**LOC_Os11g05860 (Harpin-induced protein 1 (Hin1), putative) in Oryza sativa**

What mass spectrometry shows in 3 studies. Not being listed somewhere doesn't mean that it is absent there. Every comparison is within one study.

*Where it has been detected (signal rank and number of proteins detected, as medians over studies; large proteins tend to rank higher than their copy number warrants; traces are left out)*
leaf | #1600 of 5400 (2 studies, 1300 to 1900)
seed | #1700 of 6000 (1 study)
shoot | #1500 of 4300 (1 study)
shoot (Oryza sativa with Rhizoctonia solani) | #1700 of 4300 (1 study)